== MRPS31 (28S ribosomal protein S31, mitochondrial), Gallus gallus ==

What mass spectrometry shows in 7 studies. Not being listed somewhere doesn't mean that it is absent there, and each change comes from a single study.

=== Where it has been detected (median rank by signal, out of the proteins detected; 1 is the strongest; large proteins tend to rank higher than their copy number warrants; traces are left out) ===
* bursa of Fabricius (Gallus gallus with Reticuloendotheliosis virus) | no. 1600 of 5600 (1 study)
* chondrogenic micromass culture | no. 2100 of 5900 (1 study)
* DT40 cells | no. 1800 of 4100 (1 study)
* liver | no. 2200 of 5300 (1 study)
* midbrain | no. 2400 of 5800 (1 study)
* brain | no. 3000 of 6300 (1 study)

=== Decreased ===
* chondrogenic micromass cultures from chicken embryonic limb bud chondroprogenitor cells; day 15 vs day 1 of chondrogenic culture: 4× (n=3)
* chondrogenic micromass cultures from chicken embryonic limb bud chondroprogenitor cells; day 6 vs day 1 of chondrogenic culture: 3.6× (n=3)

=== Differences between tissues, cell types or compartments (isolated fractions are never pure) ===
* Gallus gallus embryo cells; migrasomes (trypsin) vs cell body: 2.4× higher (n=2)